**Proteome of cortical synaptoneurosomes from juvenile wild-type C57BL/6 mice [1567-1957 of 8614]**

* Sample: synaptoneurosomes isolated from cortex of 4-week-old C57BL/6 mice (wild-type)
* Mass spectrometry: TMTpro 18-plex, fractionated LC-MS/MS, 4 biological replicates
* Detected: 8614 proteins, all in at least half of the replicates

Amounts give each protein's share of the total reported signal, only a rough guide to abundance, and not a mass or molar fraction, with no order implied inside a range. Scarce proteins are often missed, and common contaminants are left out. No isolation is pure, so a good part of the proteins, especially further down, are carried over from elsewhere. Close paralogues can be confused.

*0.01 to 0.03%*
gene	protein id	name
Abhd6	Q8R2Y0	Monoacylglycerol lipase ABHD6
Acaa1a/Acaa1b	Q921H8	3-ketoacyl-CoA thiolase A, peroxisomal
Acad8	Q9D7B6	Isobutyryl-CoA dehydrogenase, mitochondrial
Acadm	P45952	Medium-chain specific acyl-CoA dehydrogenase, mitochondrial
Acap2	A0A338P6P6	Arf-GAP with coiled-coil, ANK repeat and PH domain-containing protein
Acot2	Q9QYR9	Acyl-coenzyme A thioesterase 2, mitochondrial
Acsf3	Q3URE1	Malonate--CoA ligase ACSF3, mitochondrial
Acss1	Q99NB1	Acetyl-coenzyme A synthetase 2-like, mitochondrial
Adcy1	O88444	Adenylate cyclase type 1
Adcy2	Q80TL1	Adenylate cyclase type 2
Adk	P55264	Adenosine kinase
Adprh	P54923	ADP-ribosylhydrolase ARH1
Agap3	Q8VHH5	Arf-GAP with GTPase, ANK repeat and PH domain-containing protein 3
Ahcyl2	F8WGT1	Adenosylhomocysteinase
Ak2	Q9WTP6	Adenylate kinase 2, mitochondrial
Ak4	Q9WUR9	Adenylate kinase 4, mitochondrial
Als2	Q920R0	Alsin
Ankfy1	Q810B6	Rabankyrin-5
Aqp4	P55088	Aquaporin-4
Arfgap1	V9GXM1	ADP-ribosylation factor GTPase-activating protein 1
Armc6	Q8BNU0	Armadillo repeat-containing protein 6
Armc8	Q9DBR3	Armadillo repeat-containing protein 8
Arpc5	Q9CPW4	Actin-related protein 2/3 complex subunit 5
Atad1	Q9D5T0	Outer mitochondrial transmembrane helix translocase
Atl2	Q6PA06	Atlastin-2
Atp5if1	E9PV44	ATPase inhibitor, mitochondrial
Atp5mf	P56135	ATP synthase F(0) complex subunit f, mitochondrial
Atp5pf	P97450	ATP synthase peripheral stalk subunit F6, mitochondrial
Atp6ap2	Q9CYN9	Renin receptor
Atxn2l	Q7TQH0	Ataxin-2-like protein
Bag5	Q8CI32	BAG family molecular chaperone regulator 5
Baz1b	Q9Z277	Tyrosine-protein kinase BAZ1B
Bckdha	P50136	2-oxoisovalerate dehydrogenase subunit alpha, mitochondrial
Cacnb3	P54285	Voltage-dependent L-type calcium channel subunit beta-3
Cacybp	Q9CXW3	Calcyclin-binding protein
Calcoco1	Q8CGU1	Calcium-binding and coiled-coil domain-containing protein 1
Cc2d1a	Q8K1A6	Coiled-coil and C2 domain-containing protein 1A
Ccdc47	Q9D024	PAT complex subunit CCDC47
Ccdc93	Q7TQK5	Coiled-coil domain-containing protein 93
Ccny	Q8BGU5	Cyclin-Y
Cdv3	Q4VAA2	Protein CDV3
Celsr2	Q9R0M0	Cadherin EGF LAG seven-pass G-type receptor 2
Cfl2	P45591	Cofilin-2
Chd4	Q6PDQ2	Chromodomain-helicase-DNA-binding protein 4
Chmp4b	Q9D8B3	Charged multivesicular body protein 4b
Chmp5	Q9D7S9	Charged multivesicular body protein 5
Clmn	Q8C5W0	Calmin
Clpp	O88696	ATP-dependent Clp protease proteolytic subunit, mitochondrial
Clptm1	Q8VBZ3	Putative lipid scramblase CLPTM1
Clpx	Q9JHS4	ATP-dependent clpX-like chaperone, mitochondrial
Clvs1	Q9D4C9	Clavesin-1
Clybl	Q8R4N0	Citramalyl-CoA lyase, mitochondrial
Cnrip1	Q5M8N0	CB1 cannabinoid receptor-interacting protein 1
Cntn4	Q69Z26	Contactin-4
Cntnap4	Q99P47	Contactin-associated protein-like 4
Coro2a	B1AVH5	Coronin
Cox6b1	P56391	Cytochrome c oxidase subunit 6B1
Cpne7	Q0VE82	Copine-7
Crk	Q64010	Adapter molecule crk
Crtac1	Q8R555	Cartilage acidic protein 1
Csnk2b	P67871	Casein kinase II subunit beta
Ctsb	P10605	Cathepsin B
Cul9	Q80TT8	Cullin-9
Cxadr	P97792	Coxsackievirus and adenovirus receptor homolog
Cyb5r1	Q9DB73	NADH-cytochrome b5 reductase 1
Dag1	Q62165	Dystroglycan 1
Dctn4	Q8CBY8	Dynactin subunit 4
Ddost	O54734	Dolichyl-diphosphooligosaccharide--protein glycosyltransferase 48 kDa subunit
Ddt	O35215	D-dopachrome decarboxylase
Ddx19a	Q61655	ATP-dependent RNA helicase DDX19A
Ddx6	P54823	Probable ATP-dependent RNA helicase DDX6
Decr1	Q9CQ62	2,4-dienoyl-CoA reductase [(3E)-enoyl-CoA-producing], mitochondrial
Dgkq	Q6P5E8	Diacylglycerol kinase theta
Dgkz	A2AHJ7	Diacylglycerol kinase
Dhrs1	Q99L04	Dehydrogenase/reductase SDR family member 1
Dhx15	O35286	ATP-dependent RNA helicase DHX15
Dhx30	Q99PU8	ATP-dependent RNA helicase DHX30
Dis3l2	Q8CI75	DIS3-like exonuclease 2
Dnaja3	Q99M87	DnaJ homolog subfamily A member 3, mitochondrial
Dnajb2	Q9QYI5	DnaJ homolog subfamily B member 2
Dnajc11	Q5U458	DnaJ homolog subfamily C member 11
Dnm2	P39054	Dynamin-2
Dock1	Q8BUR4	Dedicator of cytokinesis protein 1
Dock10	Q8BZN6	Dedicator of cytokinesis protein 10
Drg2	Q9QXB9	Developmentally-regulated GTP-binding protein 2
Dstn	Q9R0P5	Destrin
Dtymk	P97930	Thymidylate kinase
Dync1i2	O88487	Cytoplasmic dynein 1 intermediate chain 2
Eci1	P42125	Enoyl-CoA delta isomerase 1, mitochondrial
Edc4	Q3UJB9	Enhancer of mRNA-decapping protein 4
Eef1d	P57776	Elongation factor 1-delta
Eef1g	Q9D8N0	Elongation factor 1-gamma
Efl1	Q8C0D5	Elongation factor-like GTPase 1
Egfr	Q01279	Epidermal growth factor receptor
Eif3c	Q8R1B4	Eukaryotic translation initiation factor 3 subunit C
Eif3e	P60229	Eukaryotic translation initiation factor 3 subunit E
Eif4a3	Q91VC3	Eukaryotic initiation factor 4A-III
Eif5b	Q05D44	Eukaryotic translation initiation factor 5B
Eml1	Q05BC3	Echinoderm microtubule-associated protein-like 1
Enpp6	Q8BGN3	Glycerophosphocholine cholinephosphodiesterase ENPP6
Ensa	P60840	Alpha-endosulfine
Epg5	Q80TA9	Ectopic P granules protein 5 homolog
Ephb2	P54763	Ephrin type-B receptor 2
Ephb3	P54754	Ephrin type-B receptor 3
Ephx1	Q9D379	Epoxide hydrolase 1
Erbin	Q80TH2	Erbin
Esyt1	Q3U7R1	Extended synaptotagmin-1
Esyt2	Q3TZZ7	Extended synaptotagmin-2
Exoc5	Q3TPX4	Exocyst complex component 5
Exoc6b	A6H5Z3	Exocyst complex component 6B
Faah	O08914	Fatty-acid amide hydrolase 1
Fabp7	P51880	Fatty acid-binding protein, brain
Fahd2a	Q3TC72	Oxaloacetate tautomerase Fahd2a, mitochondrial
FAM120A	Q6A0A9	Constitutive coactivator of PPAR-gamma-like protein 1
Fam81a	Q3UXZ6	Protein FAM81A
Fat3	Q8BNA6	Protocadherin Fat 3
Fbxl16	A2RT62	F-box/LRR-repeat protein 16
Fdps	A0A0G2JDJ5	Farnesyl pyrophosphate synthase
Fibp	Q9JI19	Acidic fibroblast growth factor intracellular-binding protein
Flad1	Q8R123	FAD synthase
Folh1	O35409	Glutamate carboxypeptidase 2
Fsd1l	Q8BYN5	FSD1-like protein
G3bp2	P97379	Ras GTPase-activating protein-binding protein 2
Gabra3	P26049	Gamma-aminobutyric acid receptor subunit alpha-3
Gcc2	Q8CHG3	GRIP and coiled-coil domain-containing protein 2
Glg1	Q61543	Golgi apparatus protein 1
Gm49804	A0A3B2W864	Small ribosomal subunit protein eS10
Gmds	Q8K0C9	GDP-mannose 4,6 dehydratase
Golgb1	E9PVZ8	Golgin B1
Gprin3	Q8BWS5	G protein-regulated inducer of neurite outgrowth 3
Gpsm1	Q6IR34	G-protein-signaling modulator 1
Gpx1	P11352	Glutathione peroxidase 1
Grid1	Q61627	Glutamate receptor ionotropic, delta-1
Grik2	P39087	Glutamate receptor ionotropic, kainate 2
Grik3	B1AS29	Glutamate receptor ionotropic, kainate 3
Grm1	P97772	Metabotropic glutamate receptor 1
Gsr	P47791	Glutathione reductase, mitochondrial
Gsta4	P24472	Glutathione S-transferase A4
Gstk1	Q9DCM2	Glutathione S-transferase kappa 1
Hars1	Q61035	Histidine--tRNA ligase, cytoplasmic
Heatr5b	Q8C547	HEAT repeat-containing protein 5B
Hebp1	A0A140T8J4	Heme-binding protein 1
Hmgcs1	Q8JZK9	Hydroxymethylglutaryl-CoA synthase, cytoplasmic
Hook3	Q8BUK6	Protein Hook homolog 3
Hsbp1	Q9CQZ1	Heat shock factor-binding protein 1
Hycc2	Q8C729	Hyccin 2
Igsf21	Q7TNR6	Immunoglobulin superfamily member 21
Ilf2	Q9CXY6	Interleukin enhancer-binding factor 2
Inpp5f	Q8CDA1	Phosphatidylinositide phosphatase SAC2
Iqgap1	Q9JKF1	Ras GTPase-activating-like protein IQGAP1
Itga6	Q61739	Integrin alpha-6
Itgb8	Q0VBD0	Integrin beta-8
Jak1	P52332	Tyrosine-protein kinase JAK1
Jakmip3	Q5DTN8	Janus kinase and microtubule-interacting protein 3
Jph3	Q9ET77	Junctophilin-3
Kars	Q8R2P8	Lysine--tRNA ligase
Katnb1	Q8BG40	Katanin p80 WD40 repeat-containing subunit B1
Kcna2	P63141	Potassium voltage-gated channel subfamily A member 2
Kcnd2	Q9Z0V2	A-type voltage-gated potassium channel KCND2
Kcnq2	B7ZBW2	Potassium voltage-gated channel, subfamily Q, member 2
Kif1b	Q60575	Kinesin-like protein KIF1B
Kit	P05532	Mast/stem cell growth factor receptor Kit
Kpna6	O35345	Importin subunit alpha-7
Ksr1	Q61097	Kinase suppressor of Ras 1
L2hgdh	Q91YP0	L-2-hydroxyglutarate dehydrogenase, mitochondrial
Lama2	Q60675	Laminin subunit alpha-2
Lmtk3	A0A3B2WCD2	non-specific serine/threonine protein kinase
Lrrc4b	P0C192	Leucine-rich repeat-containing protein 4B
Lrrc8a	Q80WG5	Volume-regulated anion channel subunit LRRC8A
Lrrfip1	Q3UZ39	Leucine-rich repeat flightless-interacting protein 1
Lypla2	Q9WTL7	Acyl-protein thioesterase 2
Lysmd1	Q9D0E3	LysM and putative peptidoglycan-binding domain-containing protein 1
Lzts1	P60853	Leucine zipper putative tumor suppressor 1
Lzts3	A2AHG0	Leucine zipper putative tumor suppressor 3
Map1s	Q8C052	Microtubule-associated protein 1S
Map2k4	P47809	Dual specificity mitogen-activated protein kinase kinase 4
Map3k5	O35099	Mitogen-activated protein kinase kinase kinase 5
Map4k4	P97820	Mitogen-activated protein kinase kinase kinase kinase 4
Mark3	A0A1Y7VNZ6	MAP/microtubule affinity-regulating kinase 3
Mast3	Q3U214	Microtubule-associated serine/threonine-protein kinase 3
Mat2b	Q99LB6	Methionine adenosyltransferase 2 subunit beta
Mcf2l	Q64096	Guanine nucleotide exchange factor DBS
Mcts1	Q9DB27	Malignant T-cell-amplified sequence 1
Mecr	Q9DCS3	Enoyl-[acyl-carrier-protein] reductase, mitochondrial
Micos13	Q8R404	MICOS complex subunit MIC13
Micu1	Q8VCX5	Calcium uptake protein 1, mitochondrial
Micu3	Q9CTY5	Calcium uptake protein 3, mitochondrial
Mlec	Q6ZQI3	Malectin
Mog	Q61885	Myelin-oligodendrocyte glycoprotein
Mogs	Q80UM7	Mannosyl-oligosaccharide glucosidase
Mpc2	Q9D023	Mitochondrial pyruvate carrier 2
Mpdz	Q8VBX6	Multiple PDZ domain protein
Mpi	Q924M7	Mannose-6-phosphate isomerase
Mras	O08989	Ras-related protein M-Ras
Mrps27	Q8BK72	Small ribosomal subunit protein mS27
Msn	P26041	Moesin
Mtch2	Q791V5	Mitochondrial carrier homolog 2
Mtdh	Q80WJ7	Protein LYRIC
Mtfr1l	Q9CWE0	Mitochondrial fission regulator 1-like
Mtmr2	Q9Z2D1	Phosphatidylinositol-3,5-bisphosphate 3-phosphatase MTMR2
Mtnd4	P03911	NADH-ubiquinone oxidoreductase chain 4
Mtus2	Q3UHD3	Microtubule-associated tumor suppressor candidate 2 homolog
Mtx2	O88441	Metaxin-2
Myo1c	Q9WTI7	Unconventional myosin-Ic
Myo9a	Q8C170	Unconventional myosin-IXa
Naa15	Q80UM3	N-alpha-acetyltransferase 15, NatA auxiliary subunit
Naxd	Q9CZ42	ATP-dependent (S)-NAD(P)H-hydrate dehydratase
Nbas	E9Q411	Neuroblastoma amplified sequence
Nck1	Q99M51	SH2/SH3 adapter protein Nck1
Nck2	O55033	Cytoplasmic protein NCK2
Ncoa5	Q91W39	Nuclear receptor coactivator 5
Ndel1	Q9ERR1	Nuclear distribution protein nudE-like 1
Ndufb3	Q9CQZ6	NADH dehydrogenase [ubiquinone] 1 beta subcomplex subunit 3
Ndufv3	Q3U422	NADH:ubiquinone oxidoreductase core subunit V3
Nhsl2	B1AXH1	NHS-like protein 2
Nid1	P10493	Nidogen-1
Nif3l1	Q9EQ80	NIF3-like protein 1
Nisch	Q80TM9	Nischarin
Npm1	Q61937	Nucleophosmin
Nt5c	Q9JM14	5'(3')-deoxyribonucleotidase, cytosolic type
Nucb1	Q02819	Nucleobindin-1
Nudcd3	Q8R1N4	NudC domain-containing protein 3
Nup107	Q8BH74	Nuclear pore complex protein Nup107
Nup133	Q8R0G9	Nuclear pore complex protein Nup133
Nup155	Q99P88	Nuclear pore complex protein Nup155
Nup160	Q9Z0W3	Nuclear pore complex protein Nup160
Nup214	Q80U93	Nuclear pore complex protein Nup214
Nutf2	P61971	Nuclear transport factor 2
Ogfr	Q99PG2	Opioid growth factor receptor
Olfm1	O88998	Noelin
Omg	Q63912	Oligodendrocyte-myelin glycoprotein
Ophn1	Q99J31	Oligophrenin-1
Otud7a	Q8R554	OTU domain-containing protein 7A
Oxsr1	Q6P9R2	Serine/threonine-protein kinase OSR1
Pacsin2	Q9WVE8	Protein kinase C and casein kinase substrate in neurons protein 2
Pak5	Q8C015	Serine/threonine-protein kinase PAK 5
Pcdh17	E9PXF0	Protocadherin 17
Pck2	Q8BH04	Phosphoenolpyruvate carboxykinase [GTP], mitochondrial
Pcyox1	Q9CQF9	Prenylcysteine oxidase 1
Pcyt2	Q922E4	Ethanolamine-phosphate cytidylyltransferase
Pde1b	Q01065	Dual specificity calcium/calmodulin-dependent 3',5'-cyclic nucleotide phosphodiesterase 1B
Pdia6	Q922R8	Protein disulfide-isomerase A6
Pdk2	Q9JK42	[Pyruvate dehydrogenase (acetyl-transferring)] kinase isozyme 2, mitochondrial
Pdk3	Q922H2	[Pyruvate dehydrogenase (acetyl-transferring)] kinase isozyme 3, mitochondrial
Pdp1	Q3UV70	[Pyruvate dehydrogenase [acetyl-transferring]]-phosphatase 1, mitochondrial
Pdpr	Q7TSQ8	Pyruvate dehydrogenase phosphatase regulatory subunit, mitochondrial
Pdxp	P60487	Chronophin
Pea15	Q62048	Astrocytic phosphoprotein PEA-15
Pgls	Q9CQ60	6-phosphogluconolactonase
Pgrmc1	O55022	Membrane-associated progesterone receptor component 1
Phkb	Q7TSH2	Phosphorylase b kinase regulatory subunit beta
Picalm	Q7M6Y3	Phosphatidylinositol-binding clathrin assembly protein
Pikfyve	Q9Z1T6	1-phosphatidylinositol 3-phosphate 5-kinase
Pitpnm3	Q3UHE1	Membrane-associated phosphatidylinositol transfer protein 3
Plcb3	P51432	1-phosphatidylinositol 4,5-bisphosphate phosphodiesterase beta-3
Plekha6	Q7TQG1	Pleckstrin homology domain-containing family A member 6
Plpbp	Q9Z2Y8	Pyridoxal phosphate homeostasis protein
Plppr3	Q7TPB0	Phospholipid phosphatase-related protein type 3
Pnn	O35691	Pinin
Polr2a	P08775	DNA-directed RNA polymerase II subunit RPB1
Ppa2	Q91VM9	Inorganic pyrophosphatase 2, mitochondrial
Ppfia4	B8QI36	Liprin-alpha 4
Ppp1cb	P62141	Serine/threonine-protein phosphatase PP1-beta catalytic subunit
Ppp1r1a	Q9ERT9	Protein phosphatase 1 regulatory subunit 1A
Ppp2r5a	Q6PD03	Serine/threonine-protein phosphatase 2A 56 kDa regulatory subunit alpha isoform
Ppp2r5c	Q60996	Serine/threonine-protein phosphatase 2A 56 kDa regulatory subunit gamma isoform
Ppp2r5e	Q61151	Serine/threonine-protein phosphatase 2A 56 kDa regulatory subunit epsilon isoform
Ppp6r3	Q922D4	Serine/threonine-protein phosphatase 6 regulatory subunit 3
Prex2	Q3LAC4	Phosphatidylinositol 3,4,5-trisphosphate-dependent Rac exchanger 2 protein
Prkg2	Q61410	cGMP-dependent protein kinase 2
Prmt5	Q8CIG8	Protein arginine N-methyltransferase 5
Prom1	O54990	Prominin-1
Prpsap2	Q8R574	Phosphoribosyl pyrophosphate synthase-associated protein 2
Prrt2	E9PUL5	Proline-rich transmembrane protein 2
Psip1	Q99JF8	PC4 and SFRS1-interacting protein
Psma4	Q9R1P0	Proteasome subunit alpha type-4
Psma6	Q9QUM9	Proteasome subunit alpha type-6
Psma7	Q9Z2U0	Proteasome subunit alpha type-7
Psmb5	O55234	Proteasome subunit beta type-5
Psmd14	O35593	26S proteasome non-ATPase regulatory subunit 14
Ptcd3	Q14C51	Small ribosomal subunit protein mS39
Ptgfrn	Q9WV91	Prostaglandin F2 receptor negative regulator
Pura	P42669	Transcriptional activator protein Pur-alpha
Pycr2	Q922Q4	Pyrroline-5-carboxylate reductase 2
Q8C3W1	Q8C3W1	Uncharacterized protein C1orf198 homolog
Qars1	Q8BML9	Glutamine--tRNA ligase
Rab18	P35293	Ras-related protein Rab-18
Rab23	P35288	Ras-related protein Rab-23
Rab39b	Q8BHC1	Ras-related protein Rab-39B
Rab4a	P56371	Ras-related protein Rab-4A
Rack1	P68040	Small ribosomal subunit protein RACK1
Rangap1	P46061	Ran GTPase-activating protein 1
Rasa1	E9PYG6	Ras GTPase-activating protein 1
Rasgrf1	P27671	Ras-specific guanine nucleotide-releasing factor 1
Rbm14	Q8C2Q3	RNA-binding protein 14
Rdh14	Q9ERI6	Retinol dehydrogenase 14
Rgs14	P97492	Regulator of G-protein signaling 14
Rgs9	O54828	Regulator of G-protein signaling 9
Rnf123	Q5XPI3	E3 ubiquitin-protein ligase RNF123
Rnh1	Q91VI7	Ribonuclease inhibitor
Robo1	O89026	Roundabout homolog 1
Rock1	P70335	Rho-associated protein kinase 1
Rps11	P62281	Small ribosomal subunit protein uS17
Rps19	Q9CZX8	Small ribosomal subunit protein eS19
Rps4x	P62702	Small ribosomal subunit protein eS4
Rtcb	Q99LF4	RNA-splicing ligase RtcB homolog
Sbf2	E9PXF8	Myotubularin-related protein 13
Scg3	P47867	Secretogranin-3
Scrib	Q80U72	Protein scribble homolog
Sec14l2	Q99J08	SEC14-like protein 2
Sec22b	O08547	Vesicle-trafficking protein SEC22b
Sema7a	Q9QUR8	Semaphorin-7A
Septin2	P42208	Septin-2
Sestd1	Q80UK0	SEC14 domain and spectrin repeat-containing protein 1
Sf3a1	Q8K4Z5	Splicing factor 3A subunit 1
Sh3gl3	Q62421	Endophilin-A3
Shisa7	Q8C3Q5	Protein shisa-7
Slc17a7	Q3TXX4	Vesicular glutamate transporter 1
Slc1a4	O35874	Neutral amino acid transporter A
Slc22a23	Q3UHH2	Solute carrier family 22 member 23
Slc24a2	Q8BUN9	Sodium/potassium/calcium exchanger 2
Slc27a1	Q60714	Long-chain fatty acid transport protein 1
Slc44a2	Q8BY89	Choline transporter-like protein 2
Slc4a1	P04919	Band 3 anion transport protein
Slc4a8	Q8JZR6	Electroneutral sodium bicarbonate exchanger 1
Slc6a7	Q6PGE7	Sodium-dependent proline transporter
Slitrk5	Q810B7	SLIT and NTRK-like protein 5
Sltm	Q8CH25	SAFB-like transcription modulator
Smap2	Q7TN29	Stromal membrane-associated protein 2
Smarcc2	Q6PDG5	SWI/SNF complex subunit SMARCC2
Snap29	Q9ERB0	Synaptosomal-associated protein 29
Snrpd2	P62317	Small nuclear ribonucleoprotein Sm D2
Snx27	Q3UHD6	Sorting nexin-27
Snx4	Q91YJ2	Sorting nexin-4
Snx6	Q6P8X1	Sorting nexin-6
Sorl1	O88307	Sortilin-related receptor
Sparcl1	P70663	SPARC-like protein 1
Spg7	Q3ULF4	Mitochondrial inner membrane m-AAA protease component paraplegin
Spr	Q64105	Sepiapterin reductase
Srp54	P14576	Signal recognition particle subunit SRP54
Srsf2	Q62093	Serine/arginine-rich splicing factor 2
Stk24	Q99KH8	Serine/threonine-protein kinase 24
Stoml2	Q99JB2	Stomatin-like protein 2, mitochondrial
Strn3	Q9ERG2	Striatin-3
Stt3b	Q3TDQ1	Dolichyl-diphosphooligosaccharide--protein glycosyltransferase subunit STT3B
Stx12	Q9ER00	Syntaxin-12
Stxbp3	Q60770	Syntaxin-binding protein 3
Sult4a1	P63046	Sulfotransferase 4A1
Supt5h	O55201	Transcription elongation factor SPT5
Supv3l1	Q80YD1	ATP-dependent RNA helicase SUPV3L1, mitochondrial
Syt12	Q920N7	Synaptotagmin-12
Syt3	O35681	Synaptotagmin-3
Taok2	Q6ZQ29	Serine/threonine-protein kinase TAO2
Tars2	Q3UQ84	Threonine--tRNA ligase, mitochondrial
Tbcd	Q8BYA0	Tubulin-specific chaperone D
Tbk1	Q9WUN2	Serine/threonine-protein kinase TBK1
Tdrkh	Q80VL1	Tudor and KH domain-containing protein
Tenm3	Q9WTS6	Teneurin-3
Tex2	Q6ZPJ0	Testis-expressed protein 2
Tfg	Q9Z1A1	TFG protein
Thy1	P01831	Thy-1 membrane glycoprotein
Tiam1	Q60610	Rho guanine nucleotide exchange factor TIAM1
Timm44	O35857	Mitochondrial import inner membrane translocase subunit TIM44
Tmem163	Q8C996	Transmembrane protein 163
Tmx2	Q9D710	Thioredoxin-related transmembrane protein 2
Tmx3	Q8BXZ1	Protein disulfide-isomerase TMX3
Tnpo3	Q6P2B1	Transportin-3
Tollip	Q9QZ06	Toll-interacting protein
Tomm40	Q9QYA2	Mitochondrial import receptor subunit TOM40 homolog
Tra2b	P62996	Transformer-2 protein homolog beta
Tsn	Q62348	Translin
Tst	P52196	Thiosulfate sulfurtransferase
Ttbk1	Q6PCN3	Tau-tubulin kinase 1
Txnl1	Q8CDN6	Thioredoxin-like protein 1
Txnrd1	Q9JMH6	Thioredoxin reductase 1, cytoplasmic
Ube3c	Q80U95	Ubiquitin-protein ligase E3C
Ube4b	Q9ES00	Ubiquitin conjugation factor E4 B
Unc80	Q8BLN6	Protein unc-80 homolog
Usp11	Q99K46	Ubiquitin carboxyl-terminal hydrolase 11
Usp47	Q8BY87	Ubiquitin carboxyl-terminal hydrolase 47
Usp8	Q80U87	Ubiquitin carboxyl-terminal hydrolase 8
Vps18	Q8R307	Vacuolar protein sorting-associated protein 18 homolog
Vps33a	Q9D2N9	Vacuolar protein sorting-associated protein 33A
Vps33b	P59016	Vacuolar protein sorting-associated protein 33B
Vps35l	Q8BWQ6	VPS35 endosomal protein-sorting factor-like
Vps4a	Q8VEJ9	Vacuolar protein sorting-associated protein 4A
Vps52	Q8C754	Vacuolar protein sorting-associated protein 52 homolog
Wasf3	Q8VHI6	Actin-binding protein WASF3
Wdr13	Q91V09	WD repeat-containing protein 13
Zfyve1	Q810J8	Zinc finger FYVE domain-containing protein 1
Znf638	Q61464	Zinc finger protein 638